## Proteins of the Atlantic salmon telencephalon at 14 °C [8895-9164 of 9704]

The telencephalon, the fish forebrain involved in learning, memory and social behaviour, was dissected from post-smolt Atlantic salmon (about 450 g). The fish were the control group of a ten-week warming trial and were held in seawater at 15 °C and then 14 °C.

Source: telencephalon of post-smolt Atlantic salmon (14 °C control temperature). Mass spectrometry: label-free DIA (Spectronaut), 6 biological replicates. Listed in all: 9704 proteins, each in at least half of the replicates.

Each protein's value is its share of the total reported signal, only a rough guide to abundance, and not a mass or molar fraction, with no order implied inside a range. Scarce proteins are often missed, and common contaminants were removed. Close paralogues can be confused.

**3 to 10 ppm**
• aamdc – Mth938 domain-containing protein [A0A1S3T0A9]
• dhrs7 – Dehydrogenase/reductase SDR family member 7 [A0A1S3SPD7]
• DPOD2 – DNA polymerase delta subunit 2 [B5X3P2]
• emb – Embigin isoform X1 [A0A1S3NKX3]
• golga5 – Golgin subfamily A member 5 [A0A1S3SS75]
• KAD6 – Adenylate kinase isoenzyme 6 [B5X3S3]
• LOC106560290 – UDP-N-acetylhexosamine pyrophosphorylase-like isoform X1 [A0A1S3KIV7]
• LOC106562141 – CD276 antigen-like isoform X1 [A0A1S3KU79]
• LOC106563591 – Zinc finger Y-chromosomal protein 1-like [A0A1S3L1F4]
• LOC106564444 – Protein DGCR14-like [A0A1S3L507]
• LOC106565416 – Synaptotagmin-6-like [A0A1S3LAM1]
• LOC106565713 – SLIT-ROBO Rho GTPase-activating protein 2-like isoform X1 [A0A1S3LCM8]
• LOC106566365 – Sortilin-like [A0A1S3LGX8]
• LOC106566622 – Cysteine-rich with EGF-like domain protein 1 [A0A1S3LIC9]
• LOC106567038 – Golgin subfamily A member 2-like isoform X1 [A0A1S3LKA2]
• LOC106567492 – Glucocorticoid receptor [A0A1S3LMR8]
• LOC106568093 – Junction-mediating and -regulatory protein-like [A0A1S3LRM4]
• LOC106568224 – Homeobox-containing protein 1-like isoform X1 [A0A1S3LSP2]
• LOC106568769 – Kinesin-like protein KIF1A isoform X1 [A0A1S3LV70]
• LOC106568854 – PERQ amino acid-rich with GYF domain-containing protein 2-like isoform X1 [A0A1S3LWT7]
• LOC106570128 – Apolipoprotein Eb-like [A0A1S3M355]
• LOC106570657 – E3 ubiquitin-protein ligase PPP1R11 [A0A1S3M5R3]
• LOC106571929 – Opioid growth factor receptor-like [A0A1S3MD52]
• LOC106571994 – UPF0688 protein C1orf174 homolog [A0A1S3MD87]
• LOC106572259 – Protein bassoon-like isoform X1 [A0A1S3MFW0]
• LOC106572548 – Membrane-associated guanylate kinase, WW and PDZ domain-containing protein 3-like isoform X1 [A0A1S3MGG6]
• LOC106572606 – Junctophilin [A0A1S3MGV0]
• LOC106572701 – adenylate cyclase [A0A1S3MH77]
• LOC106573071 – Lamina-associated polypeptide 2, isoform beta-like [A0A1S3MJF3]
• LOC106573200 – CCR4-NOT transcription complex subunit 1 isoform X1 [A0A1S3MK33]
• LOC106573703 – Nuclear receptor coactivator 5-like isoform X1 [A0A1S3MMZ8]
• LOC106573866 – Large subunit GTPase 1 homolog [A0A1S3MNJ7]
• LOC106574096 – Lipoma-preferred partner homolog [A0A1S3MPV7]
• LOC106574228 – Protein TANC1-like isoform X1 [A0A1S3MRG5]
• LOC106574706 – Collagen alpha-1(XVIII) chain-like [A0A1S3MSI4]
• LOC106575969 – Sex comb on midleg-like protein 2 isoform X1 [A0A1S3MYC7]
• LOC106576237 – Serine/threonine-protein phosphatase 6 regulatory subunit 2-like isoform X1 [A0A1S3N019]
• LOC106576862 – Prominin-1-A-like [A0A1S3N2X7]
• LOC106577543 – Transcription factor p65-like [A0A1S3N6L0]
• LOC106577792 – 39S ribosomal protein L52, mitochondrial [A0A1S3N8J1]
• LOC106578614 – DnaJ homolog subfamily B member 6-like isoform X1 [A0A1S3NC88]
• LOC106578908 – Regulator of G-protein signaling 9 [A0A1S3NER4]
• LOC106581656 – Uncharacterized protein isoform X1 [A0A1S3NVP5]
• LOC106582144 – Amyloid-beta A4 protein [A0A1S3NYP2]
• LOC106582213 – E3 SUMO-protein ligase RanBP2-like isoform X2 [A0A1S3NYT1]
• LOC106582316 – Serine/threonine-protein phosphatase 6 regulatory ankyrin repeat subunit B-like isoform X1 [A0A1S3NZE4]
• LOC106582452 – FERM, RhoGEF and pleckstrin domain-containing protein 1-like isoform X1 [A0A1S3P0I2]
• LOC106582829 – Parathymosin-like [A0A1S3P2D1]
• LOC106583731 – Metabotropic glutamate receptor 7-like [A0A1S3P815]
• LOC106584092 – Regulator of G-protein signaling 8-like [A0A1S3PA24]
• LOC106584207 – Disabled homolog 1-like isoform X1 [A0A1S3PAX4]
• LOC106585031 – 28S ribosomal protein S36, mitochondrial-like isoform X1 [A0A1S3PF62]
• LOC106587569 – Glucose-6-phosphate isomerase [A0A1S3PV75]
• LOC106591176 – Metal transporter [A0A1S3QD22]
• LOC106591405 – Ryanodine receptor 2-like [A0A1S3QDN7]
• LOC106591902 – Ras-associated and pleckstrin homology domains-containing protein 1-like [A0A1S3QF80]
• LOC106593087 – Protein NLRC3-like [A0A1S3QKL0]
• LOC106594326 – Protein FAM135A-like [A0A1S3QN60]
• LOC106600922 – Bromodomain-containing protein 4-like isoform X1 [A0A1S3R8L8]
• LOC106601977 – mannosyl-glycoprotein endo-beta-N-acetylglucosaminidase [A0A1S3RDF2]
• LOC106602561 – Sorbin and SH3 domain-containing protein 2-like [A0A1S3RG30]
• LOC106603065 – Ribosomal protein S6 kinase [A0A1S3RIJ9]
• LOC106604302 – Cohesin subunit SA [A0A1S3RPU1]
• LOC106604316 – RUN and FYVE domain-containing protein 1-like isoform X1 [A0A1S3RPQ3]
• LOC106604826 – Dedicator of cytokinesis protein 2-like [A0A1S3RSU6]
• LOC106605321 – Hyaluronan and proteoglycan link protein 2-like [A0A1S3RWM6]
• LOC106605949 – Tyrosine-protein phosphatase non-receptor type 3-like [A0A1S3RYX8]
• LOC106606431 – Metalloproteinase inhibitor 2-like [B5XCZ1]
• LOC106606512 – Histone chaperone asf1b-B [A0A1S3S1T0]
• LOC106606665 – Parvalbumin [B5DH15]
• LOC106607118 – RNA helicase [A0A1S3S4C8]
• LOC106607147 – Trinucleotide repeat-containing gene 6B protein-like [A0A1S3S4G5]
• LOC106607281 – ATP-citrate synthase [A0A1S3S5D9]
• LOC106607680 – Bifunctional protein GlmU-like [A0A1S3S7P1]
• LOC106607816 – Clusterin [A0A1S3S8J7]
• LOC106608656 – Regulator of G-protein signaling 12-like isoform X1 [A0A1S3SD02]
• LOC106608773 – Segment polarity protein dishevelled homolog DVL-2-like [A0A1S3SDF3]
• LOC106609515 – AT-rich interactive domain-containing protein 2-like isoform X1 [A0A1S3SHT3]
• LOC106610673 – Leucine zipper protein 1-like isoform X1 [A0A1S3SMN6]
• LOC106610756 – Rab3 GTPase-activating protein non-catalytic subunit-like isoform X1 [A0A1S3SN51]
• LOC106610811 – Histone deacetylase [A0A1S3SNH0]
• LOC106611275 – Ras and Rab interactor 3-like isoform X1 [A0A1S3SR17]
• LOC106611359 – XK-related protein [A0A1S3SRM8]
• LOC106612410 – choline-phosphate cytidylyltransferase [A0A1S3SXB4]
• LOC106613115 – Eukaryotic translation initiation factor 4 gamma 1-like isoform X1 [A0A1S3T1Q2]
• LOC106613933 – Phospholipid-transporting ATPase [A0A1S3T6L8]
• MA2B2 – Alpha-mannosidase [C0HAA8]
• mcam – Cell surface glycoprotein MUC18 isoform X1 [A0A1S3SXP4]
• myd88 – Myeloid differentiation primary response protein MyD88 [B3SRQ2]
• nadsyn1 – Glutamine-dependent NAD(+) synthetase [A0A1S3KUT1]
• OX2G – OX-2 membrane glycoprotein [C0H8V0]
• p3h1 – procollagen-proline 3-dioxygenase [A0A1S3LD62]
• pdli2 – PDZ and LIM domain protein 2 isoform X2 [A0A1S3PGX3]
• pnisr – Arginine/serine-rich protein PNISR isoform X1 [A0A1S3RTW9]
• prkdc – DNA-dependent protein kinase catalytic subunit [A0A1S3NI15]
• prr12 – Proline-rich protein 12 [A0A1S3R5L2]
• prss16 – Thymus-specific serine protease isoform X1 [A0A1S3SYI6]
• PSN2 – Presenilin [B5X1U6]
• ror2 – Tyrosine-protein kinase transmembrane receptor ROR2 isoform X1 [A0A1S3MD94]
• sepp1 – Selenoprotein P [A0A1S3PG76]
• STK16 – Serine/threonine-protein kinase 16 [B5X278]
• tarbp1 – Probable methyltransferase TARBP1 [A0A1S3T4M4]
• usp12 – Ubiquitin carboxyl-terminal hydrolase 12 [C0HB46]
• wwp1 – E3 ubiquitin-protein ligase [A0A1S3NBX7]

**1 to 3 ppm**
• adss1b – Adenylosuccinate synthetase isozyme 1 B [B5DGM3]
• AgRP-2 – Agouti related protein-2 [B9X0J4]
• ALKB7 – Alkylated DNA repair protein alkB homolog 7 [B5X403]
• ap4m1 – AP-4 complex subunit mu-1 [A0A1S3RKW4]
• BRD2 – Bromodomain-containing protein 2 [A7KII9]
• cdk9 – Cyclin-dependent kinase 9 isoform X1 [B5X0Q0]
• CLIC2 – Chloride intracellular channel protein [B5X4W6]
• cog2 – Conserved oligomeric Golgi complex subunit 2 [B5DG14]
• cpsf7 – Cleavage and polyadenylation specificity factor subunit 7 isoform X1 [A0A1S3PW32]
• cpz – Carboxypeptidase Z [A0A1S3N7Z9]
• cssa10h7orf43 – Uncharacterized protein C7orf43 homolog [A0A1S3KM25]
• DAL1A – Death-associated protein-like 1 [B5X5Q0]
• diaph1 – Protein diaphanous homolog 1 isoform X1 [A0A1S3RT12]
• DUS12 – protein-tyrosine-phosphatase [B5X8K8]
• fbxo21 – F-box only protein 21 isoform X1 [A0A1S3NJU0]
• fyttd1 – UAP56-interacting factor [B5X3V2]
• gab1 – GRB2-associated-binding protein 1 isoform X1 [A0A1S3NA23]
• GCF – GC-rich sequence DNA-binding factor [B5X4R1]
• GRSF1 – G-rich sequence factor 1 [B5XB23]
• gtpbp10 – GTP-binding protein 10 [A0A1S3MYY2]
• gtpbp3 – tRNA modification GTPase GTPBP3, mitochondrial isoform X1 [A0A1S3KL36]
• HDAC2 – Histone deacetylase [B5X2P6]
• ints2 – Integrator complex subunit 2 [A0A1S3LRZ3]
• ints7 – Integrator complex subunit 7 [A0A1S3S717]
• k0020 – K0020 protein isoform X1 [B5X3V8]
• kank1 – KN motif and ankyrin repeat domain-containing protein 1 isoform X2 [A0A1S3M746]
• kctd14 – BTB/POZ domain-containing protein KCTD14 isoform X1 [A0A1S3T0B9]
• kiaa0100 – Protein KIAA0100 homolog isoform X1 [A0A1S3SZH6]
• LAS1L – LAS1-like [B9ELX4]
• LOC100196824 – Inositol 1,4,5-trisphosphate receptor [A0A1S3KQH2]
• LOC100286553 – Heterogeneous nuclear ribonucleoprotein Q isoform X1 [A0A1S3SMS2]
• LOC106560297 – Regulator of G-protein signaling 8-like [A0A1S3KIU9]
• LOC106560602 – Retinoic acid receptor responder protein 3-like [A0A1S3KKE2]
• LOC106560764 – Diacylglycerol kinase [A0A1S3KLH2]
• LOC106560778 – PHD finger protein 3-like [A0A1S3KLG7]
• LOC106561274 – Protein BANP [A0A1S3KPF6]
• LOC106562741 – Golgin subfamily B member 1-like [A0A1S3KX53]
• LOC106563846 – GTPase IMAP family member 7-like [A0A1S3L2N5]
• LOC106564743 – Transcription factor Sp2-like isoform X1 [A0A1S3L6F5]
• LOC106564747 – WAS/WASL-interacting protein family member 2-like [A0A1S3L7T8]
• LOC106565378 – Golgin subfamily A member 7-like [A0A1S3LBN5]
• LOC106565440 – Plasticin-like [A0A1S3LAR5]
• LOC106565771 – Host cell factor 1-like isoform X1 [A0A1S3LCQ7]
• LOC106566275 – RING-type E3 ubiquitin transferase [A0A1S3LGI7]
• LOC106566538 – Cyclin-dependent kinase 16-like [A0A1S3LGP5]
• LOC106566637 – Proline-rich transmembrane protein 3-like isoform X1 [A0A1S3LHA6]
• LOC106566812 – Rho guanine nucleotide exchange factor 10-like protein isoform X1 [A0A1S3LIP3]
• LOC106567123 – Tumor necrosis factor receptor superfamily member 5-like [A0A1S3LKM1]
• LOC106567317 – Neural proliferation differentiation and control protein 1-like [A0A1S3LN13]
• LOC106567584 – Calpain-5-like [A0A1S3LPR5]
• LOC106568871 – Thymocyte selection-associated high mobility group box protein TOX-like isoform X1 [A0A1S3LW79]
• LOC106568944 – Regulator of nonsense transcripts 1 isoform X1 [A0A1S3LWR0]
• LOC106568970 – GTPase-activating Rap/Ran-GAP domain-like protein 3 [A0A1S3LWQ0]
• LOC106569555 – Transcriptional repressor p66 alpha-like isoform X1 [A0A1S3M057]
• LOC106569596 – NAD(+) kinase [A0A1S3M0E2]
• LOC106570585 – Rap guanine nucleotide exchange factor 5-like [A0A1S3Q172]
• LOC106570655 – Alpha-1,3-mannosyl-glycoprotein 2-beta-N-acetylglucosaminyltransferase [A0A1S3M5Z8]
• LOC106570898 – BMP-2-inducible protein kinase-like isoform X1 [A0A1S3M6P9]
• LOC106571636 – BTB/POZ domain-containing protein 9 [A0A1S3MBG3]
• LOC106571749 – Kelch-like protein 29 isoform X1 [A0A1S3MCG5]
• LOC106572109 – Activity-dependent neuroprotector homeobox protein-like [A0A1S3MER9]
• LOC106572381 – Testis-specific Y-encoded-like protein 1 isoform X1 [A0A1S3MFS9]
• LOC106572422 – Protein Ycf2-like isoform X1 [A0A1S3MFU2]
• LOC106572634 – Fibrous sheath CABYR-binding protein-like isoform X1 [A0A1S3MHU9]
• LOC106573061 – CUGBP Elav-like family member 2 isoform X1 [A0A1S3MJC8]
• LOC106573462 – Uncharacterized protein LOC106573462 [A0A1S3MLP2]
• LOC106574255 – Integral membrane protein 2 [A0A1S3MQN0]
• LOC106574501 – Splicing factor YJU2 [A0A1S3MRT1]
• LOC106574516 – Zinc finger protein 585A-like [A0A1S3MT00]
• LOC106574811 – E3 ubiquitin-protein ligase HECW2-like [A0A1S3MTE7]
• LOC106575427 – Receptor expression-enhancing protein [A0A1S3MW38]
• LOC106575466 – TRAF2 and NCK-interacting protein kinase-like [A0A1S3MW50]
• LOC106576430 – Cytoskeleton-associated protein 4-like [A0A1S3N182]
• LOC106576725 – Cullin-9-like isoform X1 [A0A1S3N2J1]
• LOC106577208 – Hypoxia-inducible factor 1-alpha inhibitor [A0A1S3N562]
• LOC106577224 – Neurofilament heavy polypeptide-like [A0A1S3N5E5]
• LOC106577319 – Testican-2-like [A0A1S3N617]
• LOC106577510 – chitinase [A0A1S3N6L1]
• LOC106578272 – SH3 and multiple ankyrin repeat domains protein 1-like [A0A1S3NAB6]
• LOC106579148 – Neurogenic differentiation factor 2-like [A0A1S3NFJ5]
• LOC106580119 – Endosome-associated-trafficking regulator 1 [A0A1S3NM51]
• LOC106580466 – tRNA (uracil(54)-C(5))-methyltransferase [A0A1S3NNT2]
• LOC106580555 – Phosphoglucomutase-like protein 5 [A0A1S3NPP6]
• LOC106580609 – Eukaryotic translation initiation factor 4 gamma 1-like [A0A1S3NPH0]
• LOC106580798 – ARF GTPase-activating protein GIT1-like isoform X1 [A0A1S3NQN0]
• LOC106581227 – Sialate O-acetylesterase-like [A0A1S3NTN9]
• LOC106581316 – Ephrin type-A receptor 4-like [A0A1S3NU39]
• LOC106581638 – Zinc finger protein ZIC 2-like [A0A1S3NVJ2]
• LOC106582002 – Papilin-like [A0A1S3NYY9]
• LOC106582171 – A-kinase anchor protein 11-like isoform X2 [A0A1S3NYK0]
• LOC106583176 – La-related protein 4-like isoform X1 [A0A1S3P4L5]
• LOC106583887 – Protein dopey-1-like isoform X1 [A0A1S3P8U7]
• LOC106583964 – Prothymosin alpha-A-like isoform X1 [A0A1S3P9A0]
• LOC106584012 – Phosphatidylinositol 3-kinase regulatory subunit gamma isoform X1 [A0A1S3P9M4]
• LOC106584023 – Low-density lipoprotein receptor-related protein 8-like isoform X1 [A0A1S3P9Q0]
• LOC106584374 – Long-chain-fatty-acid--CoA ligase ACSBG2-like isoform X1 [A0A1S3PBY4]
• LOC106584470 – SRSF protein kinase 2-like isoform X2 [A0A1S3PCC1]
• LOC106585471 – Anaphase-promoting complex subunit 7-like [A0A1S3PHN9]
• LOC106585609 – inositol-polyphosphate 5-phosphatase [A0A1S3PIR6]
• LOC106585671 – ARF GTPase-activating protein GIT2-like isoform X1 [A0A1S3PIX3]
• LOC106586451 – Neuroblast differentiation-associated protein AHNAK-like [A0A1S3PNQ0]
• LOC106587603 – Protein unc-13 homolog C-like [A0A1S3PVB0]
• LOC106588853 – MAGUK p55 subfamily member 6-like isoform X1 [A0A1S3Q1P3]
• LOC106588927 – Cytoplasmic dynein 1 intermediate chain 1-like [A0A1S3Q1W3]
• LOC106588963 – Heat shock factor protein 1-like isoform X1 [A0A1S3Q3P0]
• LOC106589294 – Unconventional myosin-Id-like [A0A1S3Q3M8]
• LOC106589538 – Trinucleotide repeat-containing gene 6B protein-like isoform X1 [A0A1S3SHA1]
• LOC106589926 – Choline O-acetyltransferase-like [A0A1S3Q797]
• LOC106589988 – Cofilin-2-like [A0A1S3Q7M0]
• LOC106590482 – non-specific protein-tyrosine kinase [A0A1S3QAY4]
• LOC106591640 – 28S ribosomal protein S29, mitochondrial-like [A0A1S3RY92]
• LOC106592202 – Early growth response protein 2b-like [A0A1S3QG91]
• LOC106593404 – Non-syndromic hearing impairment protein 5 homolog [A0A1S3QJK0]
• LOC106593516 – Dysferlin-like [A0A1S3QKP5]
• LOC106594571 – Epidermal growth factor receptor kinase substrate 8-like [A0A1S3QMX2]
• LOC106595564 – Voltage-dependent P/Q-type calcium channel subunit alpha-1A-like [A0A1S3QRT1]
• LOC106600586 – Microtubule-associated protein 6 homolog isoform X1 [A0A1S3R598]
• LOC106600788 – Rho GTPase-activating protein 23-like isoform X1 [A0A1S3R6B5]
• LOC106601610 – RING finger protein 113A-like [A0A1S3RCE0]
• LOC106603287 – Galectin [A0A1S3RIX3]
• LOC106603656 – DNA (cytosine-5-)-methyltransferase [A0A1S3RMK8]
• LOC106604136 – Complexin-2-like [A0A1S3RNW9]
• LOC106604222 – BTB/POZ domain-containing protein KCTD16-like [A0A1S3RP99]
• LOC106604296 – Cytoplasmic polyadenylation element-binding protein 4-like isoform X1 [A0A1S3RPL6]
• LOC106604853 – Carnosine synthase 1-like isoform X1 [A0A1S3RSU8]
• LOC106604962 – SLIT and NTRK-like protein 4 [A0A1S3RV46]
• LOC106605405 – Endonuclease domain-containing 1 protein-like [A0A1S3RW31]
• LOC106606261 – protein-ribulosamine 3-kinase [A0A1S3S0B5]
• LOC106606278 – Protein NLRC3-like [A0A1S3S0C7]
• LOC106607361 – Insulin-like growth factor-binding protein complex acid labile subunit [A0A1S3S5X3]
• LOC106607641 – C-1-tetrahydrofolate synthase, cytoplasmic [A0A1S3S7E1]
• LOC106608207 – Sodium/potassium/calcium exchanger 4-like isoform X1 [A0A1S3SAY0]
• LOC106608299 – Dihydrolipoyllysine-residue succinyltransferase component of 2-oxoglutarate dehydrogenase complex, mitochondrial [A0A1S3SBC5]
• LOC106608968 – NEDD4-binding protein 1-like isoform X1 [A0A1S3SEF3]
• LOC106609203 – Metabotropic glutamate receptor 8-like isoform X1 [A0A1S3SFT2]
• LOC106611760 – Atlastin-3-like isoform X1 [A0A1S3STW2]
• LOC106611765 – Forkhead box protein O4-like [A0A1S3STZ2]
• LOC106612480 – hydroxymethylbilane synthase [A0A1S3SXR2]
• LOC106612549 – Amine oxidase [A0A1S3SY48]
• LOC106612868 – Protocadherin-16-like [A0A1S3T026]
• LOC106613279 – Acetyl-coenzyme A transporter 1-like [A0A1S3T2N4]
• LOC106613311 – Aldehyde dehydrogenase [A0A1S3T2S1]
• mapk8ip3 – C-Jun-amino-terminal kinase-interacting protein 3 isoform X1 [A0A1S3R7F1]
• med1 – Mediator of RNA polymerase II transcription subunit 1 [A0A1S3NGF8]
• MK67I – MKI67 FHA domain-interacting nucleolar phosphoprotein-like [B5X6J4]
• MLKL – Mixed lineage kinase domain-like protein [B5X3H9]
• naglu – Alpha-N-acetylglucosaminidase isoform X1 [A0A1S3NFL2]
• ncor1 – Nuclear receptor corepressor 1 isoform X1 [A0A1S3LS24]
• PACRG – Parkin coregulated gene protein [B5XAP1]
• PCID2 – PCI domain-containing protein 2 [B5XDX2]
• pdgfrl – Platelet-derived growth factor receptor-like protein [A0A1S3SVC9]
• PHOP1 – Probable phosphatase phospho1 [B5X3J1]
• pit-1 – POU domain protein [A0A1S3NYZ4]
• ppp1r13b – Apoptosis-stimulating of p53 protein 1 isoform X1 [A0A1S3MBL4]
• rabepk – Rab9 effector protein with kelch motifs [A0A1S3KZS2]
• rngtt – mRNA-capping enzyme [A0A1S3S7A3]
• SF3B5 – Splicing factor 3B subunit 5 [B9EQE5]
• SMN1 – Survival motor neuron protein 1 [B9EL39]
• tbc1d19 – TBC1 domain family member 19 [A0A1S3N7E4]
• tbkbp1 – TANK-binding kinase 1-binding protein 1 [A0A1S3Q3L3]
• tep1 – Telomerase protein component 1 [A0A1S3LZ45]
• thoc6 – THO complex subunit 6 homolog isoform X1 [B5XF26]
• THYN1 – Thymocyte nuclear protein 1 [B5XB64]
• tmem63c – Calcium permeable stress-gated cation channel 1 [A0A1S3QJI2]
• utp20 – Small subunit processome component 20 homolog [A0A1S3SFK7]
• xrcc4 – DNA repair protein XRCC4 isoform X1 [A0A1S3KYW6]